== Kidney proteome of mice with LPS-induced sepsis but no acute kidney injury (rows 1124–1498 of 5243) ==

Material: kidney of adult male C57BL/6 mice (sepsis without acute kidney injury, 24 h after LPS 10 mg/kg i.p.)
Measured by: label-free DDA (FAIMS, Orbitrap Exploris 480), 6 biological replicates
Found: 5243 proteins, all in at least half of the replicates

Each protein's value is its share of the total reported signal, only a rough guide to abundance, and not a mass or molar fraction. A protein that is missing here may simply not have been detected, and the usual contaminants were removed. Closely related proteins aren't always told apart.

1124. Atp5mg — 120 ppm
1125. As3mt — 120 ppm
1126. Rbmxl1 — 120 ppm
1127. Smpdl3a — 120 ppm
1128. Iqgap2 — 120 ppm
1129. Txnl1 — 120 ppm
1130. Snx2 — 120 ppm
1131. Gstt3 — 120 ppm
1132. Clpx — 120 ppm
1133. Pdxk — 120 ppm
1134. Ctsz — 120 ppm
1135. Csde1 — 120 ppm
1136. Sar1b — 120 ppm
1137. Dym — 120 ppm
1138. Pfkp — 120 ppm
1139. Stat1 — 120 ppm
1140. Cdh1 — 120 ppm
1141. Nat8 — 120 ppm
1142. Fkbp1a — 120 ppm
1143. Rbbp9 — 120 ppm
1144. Srrt — 120 ppm
1145. Ap1g1 — 120 ppm
1146. Galk1 — 120 ppm
1147. Nudt12 — 120 ppm
1148. Slc47a1 — 110 ppm
1149. Farsb — 110 ppm
1150. Asah1 — 110 ppm
1151. Aadac — 110 ppm
1152. Gimap4 — 110 ppm
1153. P01864, Ig gamma-2A chain C region secreted form — 110 ppm
1154. Ano6 — 110 ppm
1155. Ddx17 — 110 ppm
1156. Chchd6 — 110 ppm
1157. Yars1 — 110 ppm
1158. Stx7 — 110 ppm
1159. Eif3i — 110 ppm
1160. Rab2a — 110 ppm
1161. Rps2 — 110 ppm
1162. Prxl2a — 110 ppm
1163. Dmtn — 110 ppm
1164. Itih2 — 110 ppm
1165. Nudc — 110 ppm
1166. Prpf4 — 110 ppm
1167. Mtor — 110 ppm
1168. Golga2 — 110 ppm
1169. Epcam — 110 ppm
1170. Copg1 — 110 ppm
1171. Tsfm — 110 ppm
1172. Gc — 110 ppm
1173. Psmb2 — 110 ppm
1174. Ren1 — 110 ppm
1175. Gpd1l — 110 ppm
1176. Prpf19 — 110 ppm
1177. Gsto1 — 110 ppm
1178. Eif3e — 110 ppm
1179. Ctsa — 110 ppm
1180. Rpl23a — 110 ppm
1181. Eif2s3x — 110 ppm
1182. Mapre1 — 110 ppm
1183. Coq4 — 110 ppm
1184. Fech — 110 ppm
1185. Gars1 — 110 ppm
1186. Sdhd — 110 ppm
1187. Mtx1 — 110 ppm
1188. Abce1 — 110 ppm
1189. Naca — 110 ppm
1190. Pgm3 — 110 ppm
1191. Vps29 — 110 ppm
1192. Cfb — 110 ppm
1193. Acot7 — 110 ppm
1194. Ca14 — 110 ppm
1195. Elob — 110 ppm
1196. Coa3 — 110 ppm
1197. Hmgcs1 — 110 ppm
1198. Fkbp2 — 110 ppm
1199. Hnrnpc — 110 ppm
1200. Sec13 — 110 ppm
1201. Kras — 110 ppm
1202. Pmpca — 110 ppm
1203. Aftph — 110 ppm
1204. Psmb7 — 110 ppm
1205. Bcam — 110 ppm
1206. Ecm1 — 110 ppm
1207. Mia2 — 110 ppm
1208. Vapb — 110 ppm
1209. Cdhr5 — 110 ppm
1210. Psma7 — 110 ppm
1211. Sbf1 — 110 ppm
1212. Usp7 — 100 ppm
1213. Iqsec1 — 100 ppm
1214. Psmd7 — 100 ppm
1215. Serpinh1 — 100 ppm
1216. Arhgef6 — 100 ppm
1217. Cd36 — 100 ppm
1218. Gbp2 — 100 ppm
1219. Fhl2 — 100 ppm
1220. Psmb6 — 100 ppm
1221. Sec61a1 — 100 ppm
1222. Mapk1 — 100 ppm
1223. Clec3b — 100 ppm
1224. Synj2bp — 100 ppm
1225. Psmc3 — 100 ppm
1226. Rbp4 — 100 ppm
1227. Lamp1 — 100 ppm
1228. Huwe1 — 100 ppm
1229. Gmfb — 100 ppm
1230. Gnas — 100 ppm
1231. Coro1c — 100 ppm
1232. Cmpk2 — 100 ppm
1233. Fam151a — 100 ppm
1234. Rad23b — 100 ppm
1235. Acaa1a — 100 ppm
1236. Itga6 — 100 ppm
1237. Fmo5 — 100 ppm
1238. Serpinb6 — 100 ppm
1239. Guk1 — 100 ppm
1240. Ywhag — 100 ppm
1241. Gphn — 100 ppm
1242. Rpl22 — 100 ppm
1243. Gipc2 — 100 ppm
1244. Mtch1 — 100 ppm
1245. Pcbp2 — 100 ppm
1246. Tinagl1 — 100 ppm
1247. Vamp8 — 100 ppm
1248. Slc67a1 — 100 ppm
1249. Chil3 — 100 ppm
1250. Ubqln1 — 100 ppm
1251. Abraxas2 — 100 ppm
1252. Cltrn — 100 ppm
1253. Ghitm — 100 ppm
1254. Ube2l3 — 100 ppm
1255. Atad1 — 100 ppm
1256. Ces1e — 100 ppm
1257. Snx5 — 100 ppm
1258. Ap1m1 — 100 ppm
1259. Mcu — 100 ppm
1260. Rpl11 — 100 ppm
1261. Skp1 — 99 ppm
1262. Mybbp1a — 99 ppm
1263. Ubxn1 — 99 ppm
1264. Atp2b1 — 99 ppm
1265. Myof — 99 ppm
1266. Tomm40 — 99 ppm
1267. Ppa1 — 98 ppm
1268. Psmd8 — 98 ppm
1269. Psmd12 — 98 ppm
1270. Vars1 — 98 ppm
1271. Pkp4 — 98 ppm
1272. Yme1l1 — 97 ppm
1273. Adsl — 97 ppm
1274. Klk1 — 97 ppm
1275. Vps26a — 97 ppm
1276. Acnat1 — 97 ppm
1277. Ftl1 — 97 ppm
1278. Rpl17 — 97 ppm
1279. H2-T23 — 97 ppm
1280. Tpd52l2 — 96 ppm
1281. Serbp1 — 96 ppm
1282. Nat8f3 — 96 ppm
1283. Serpina3m — 95 ppm
1284. Stoml2 — 95 ppm
1285. Ctps1 — 95 ppm
1286. Ces1c — 95 ppm
1287. Psme2 — 95 ppm
1288. Cbr4 — 95 ppm
1289. Timp3 — 95 ppm
1290. Rpl10a — 95 ppm
1291. Ighg2b — 95 ppm
1292. Farsa — 94 ppm
1293. Glb1 — 94 ppm
1294. Ppp6r3 — 94 ppm
1295. Fmnl2 — 94 ppm
1296. Ppm1a — 94 ppm
1297. Tfam — 94 ppm
1298. Npepl1 — 93 ppm
1299. Cisd3 — 93 ppm
1300. Pdlim5 — 93 ppm
1301. Gcat — 93 ppm
1302. Pm20d1 — 92 ppm
1303. Flot1 — 92 ppm
1304. Dpp3 — 92 ppm
1305. Pycr3 — 92 ppm
1306. Pakap — 92 ppm
1307. Lamp2 — 92 ppm
1308. Dctn2 — 92 ppm
1309. Atp6v1c2 — 92 ppm
1310. Psma4 — 91 ppm
1311. Scpep1 — 91 ppm
1312. Atp6v1f — 91 ppm
1313. Dync1li1 — 91 ppm
1314. Pmpcb — 91 ppm
1315. Enpp3 — 90 ppm
1316. Bsnd — 90 ppm
1317. Sec16a — 90 ppm
1318. Eif4b — 90 ppm
1319. Ppid — 90 ppm
1320. Arfip2 — 90 ppm
1321. Glyctk — 90 ppm
1322. Magt1 — 90 ppm
1323. Coa7 — 90 ppm
1324. Cnn3 — 90 ppm
1325. Washc5 — 90 ppm
1326. Slc25a21 — 90 ppm
1327. Gnaq — 90 ppm
1328. Slc43a2 — 90 ppm
1329. Fis1 — 90 ppm
1330. Eif3h — 89 ppm
1331. Col1a1 — 89 ppm
1332. Nt5c3a — 89 ppm
1333. Me3 — 89 ppm
1334. Rbbp4 — 89 ppm
1335. Otub1 — 89 ppm
1336. Iah1 — 89 ppm
1337. Qrich1 — 89 ppm
1338. Erap1 — 89 ppm
1339. Prelp — 88 ppm
1340. Dnpep — 88 ppm
1341. Arf6 — 88 ppm
1342. Arpc5 — 88 ppm
1343. Pyroxd2 — 88 ppm
1344. Septin9 — 88 ppm
1345. Fggy — 88 ppm
1346. Psmd13 — 88 ppm
1347. Reep5 — 88 ppm
1348. Phpt1 — 88 ppm
1349. Mrpl12 — 88 ppm
1350. Hdhd2 — 88 ppm
1351. Ca3 — 88 ppm
1352. Atl3 — 88 ppm
1353. Osbpl8 — 88 ppm
1354. Snap23 — 88 ppm
1355. Klc4 — 87 ppm
1356. Eftud2 — 87 ppm
1357. Gart — 87 ppm
1358. Asrgl1 — 87 ppm
1359. Cd2ap — 87 ppm
1360. Rbm14 — 87 ppm
1361. Atp6v1g3 — 87 ppm
1362. Renbp — 87 ppm
1363. Mtatp6 — 87 ppm
1364. Sypl1 — 87 ppm
1365. Pfkl — 87 ppm
1366. Rhot1 — 86 ppm
1367. Rpl23 — 86 ppm
1368. Aimp1 — 86 ppm
1369. Ca12 — 86 ppm
1370. Fam136a — 86 ppm
1371. Niban2 — 86 ppm
1372. Stx4 — 86 ppm
1373. Baiap2 — 86 ppm
1374. Eif5 — 86 ppm
1375. Akr1e2 — 86 ppm
1376. Arhgef12 — 86 ppm
1377. Dnaja3 — 86 ppm
1378. Naxd — 85 ppm
1379. Thrap3 — 85 ppm
1380. Sorbs2 — 85 ppm
1381. Pfkm — 85 ppm
1382. Mgat2 — 85 ppm
1383. Emb — 85 ppm
1384. Ptprk — 85 ppm
1385. Epb41l1 — 85 ppm
1386. Apoa2 — 85 ppm
1387. Lgals3bp — 85 ppm
1388. Zdhhc5 — 85 ppm
1389. Rpl30 — 84 ppm
1390. Ifi204 — 84 ppm
1391. Usp24 — 84 ppm
1392. Snrpb — 84 ppm
1393. Timm50 — 84 ppm
1394. C9 — 84 ppm
1395. Mff — 84 ppm
1396. Prps1 — 84 ppm
1397. Ola1 — 83 ppm
1398. Ipo8 — 83 ppm
1399. Napa — 83 ppm
1400. Cab39 — 83 ppm
1401. Rufy3 — 83 ppm
1402. Pnpt1 — 83 ppm
1403. Lbr — 83 ppm
1404. Timm9 — 83 ppm
1405. Uchl5 — 82 ppm
1406. Coq5 — 82 ppm
1407. Rpl10 — 82 ppm
1408. Phldb1 — 82 ppm
1409. Mrps22 — 82 ppm
1410. Spag9 — 82 ppm
1411. Stxbp2 — 82 ppm
1412. Cops4 — 82 ppm
1413. Sco1 — 82 ppm
1414. Serpinb1a — 82 ppm
1415. Sf3a1 — 81 ppm
1416. Abhd11 — 81 ppm
1417. Cyp27a1 — 81 ppm
1418. Strap — 81 ppm
1419. Trex1 — 81 ppm
1420. Aldh16a1 — 80 ppm
1421. Galns — 80 ppm
1422. Mars1 — 80 ppm
1423. Sh2b1 — 80 ppm
1424. Tpk1 — 80 ppm
1425. Etf1 — 80 ppm
1426. Ppp1r9b — 80 ppm
1427. Abcb7 — 80 ppm
1428. Timm13 — 80 ppm
1429. H2-D1 — 79 ppm
1430. Bgn — 79 ppm
1431. Sntb2 — 79 ppm
1432. Eif4g2 — 79 ppm
1433. Agpat3 — 79 ppm
1434. Coq8a — 79 ppm
1435. Tmed4 — 79 ppm
1436. Capns1 — 79 ppm
1437. Slc25a45 — 79 ppm
1438. Smarcc2 — 79 ppm
1439. Emc1 — 79 ppm
1440. Cbr3 — 79 ppm
1441. Txn2 — 79 ppm
1442. Dysf — 79 ppm
1443. Fkbp5 — 79 ppm
1444. Q8VE95, UPF0598 protein C8orf82 homolog — 78 ppm
1445. Hars1 — 78 ppm
1446. Sun1 — 78 ppm
1447. Egfr — 78 ppm
1448. Pi4ka — 78 ppm
1449. Mcur1 — 78 ppm
1450. Nucb2 — 77 ppm
1451. Idi1 — 77 ppm
1452. Plekha7 — 77 ppm
1453. Tmem33 — 77 ppm
1454. Rnf213 — 77 ppm
1455. Bzw1 — 77 ppm
1456. Jup — 77 ppm
1457. Ca15 — 77 ppm
1458. Pml — 77 ppm
1459. Mtap — 76 ppm
1460. Tomm34 — 76 ppm
1461. Nln — 76 ppm
1462. Blmh — 76 ppm
1463. Slc5a1 — 76 ppm
1464. Ca1 — 76 ppm
1465. Eif3f — 75 ppm
1466. Nup155 — 75 ppm
1467. Oxsm — 75 ppm
1468. Stt3a — 75 ppm
1469. Hook1 — 75 ppm
1470. Pfn2 — 75 ppm
1471. Ush1c — 75 ppm
1472. Efhd2 — 75 ppm
1473. Rps27 — 75 ppm
1474. Psat1 — 75 ppm
1475. Hexb — 75 ppm
1476. Sec23ip — 75 ppm
1477. Ube3a — 75 ppm
1478. Scly — 75 ppm
1479. Col15a1 — 74 ppm
1480. Slc12a7 — 74 ppm
1481. Dnajc3 — 74 ppm
1482. Apoe — 74 ppm
1483. Usp15 — 74 ppm
1484. Cryab — 74 ppm
1485. Abhd16a — 74 ppm
1486. Fam162a — 74 ppm
1487. Acyp2 — 74 ppm
1488. Pxn — 74 ppm
1489. Selenot — 74 ppm
1490. Xpo1 — 73 ppm
1491. Dbnl — 73 ppm
1492. Pcyox1 — 73 ppm
1493. Rpl9 — 73 ppm
1494. Tsnax — 73 ppm
1495. Psap — 73 ppm
1496. Cask — 73 ppm
1497. C4b — 73 ppm
1498. Slirp — 73 ppm